Saccharomyces cerevisiae REX2 (Oligoribonuclease, mitochondrial) [P54964]

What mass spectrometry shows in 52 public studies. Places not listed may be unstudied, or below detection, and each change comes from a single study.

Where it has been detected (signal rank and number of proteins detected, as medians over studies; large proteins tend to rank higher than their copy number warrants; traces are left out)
colonies  rank 1200 of 2500 (1 study)
cultured cells  rank 1700 of 3700 (44 studies, middle half 1200 to 2100)
meiotic cells  rank 1600 of 2600 (1 study)

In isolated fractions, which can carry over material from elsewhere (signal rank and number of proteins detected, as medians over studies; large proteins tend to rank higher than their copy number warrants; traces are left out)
cultured cells, soluble fraction  rank 780 of 2700 (1 study)

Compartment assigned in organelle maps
mitochondrion  yeast cells

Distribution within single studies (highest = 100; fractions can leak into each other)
fractions of cultured cells: 50 kDa filter retentate 100, 100 kDa filter retentate 57, 30 kDa filter retentate 13

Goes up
42 °C for 60 min vs 25 °C, wild type, in Saccharomyces cerevisiae cells: 3.2× (n=3)
37 °C for 60 min vs 25 °C, Hsf1-depleted Msn2/4-deleted cells, in Saccharomyces cerevisiae cells: 1.9× (n=3)
Hsf1 depletion with Msn2/Msn4 deletion vs wild type, at 37 °C for 60 min, in Saccharomyces cerevisiae cells: quantified only in Mutant pellet 37C (n=3)
desiccated and rehydrated soluble fraction vs total lysate, in clarified lysate of Saccharomyces cerevisiae BY4742 cells from log-phase culture: 1.9× (n=3)
prior heat shock vs no heat shock, 1 h glucose starvation, in haploid Saccharomyces cerevisiae cells grown in SCD medium: 1.7× (n=4)

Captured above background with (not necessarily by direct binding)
Pex3-TurboID pull-down vs control without TurboID, both with 100 µM biotin for 3 h, in streptavidin pull-downs from Saccharomyces cerevisiae cells overexpressing Pex3 under the TEF1 promoter, grown in YPAD with biotin: quantified only in Pex3-TurboID (n=3)
Tpk2-TurboID pull-down vs wild type without TurboID, in streptavidin pull-downs from Saccharomyces cerevisiae cells: quantified only in Tpk2-TurboID (n=2)
DestniID-Odc1 proximity labeling vs empty-vector control, in streptavidin pull-downs of desthiobiotin-labeled proteins from Saccharomyces cerevisiae cells: 18× (n=3)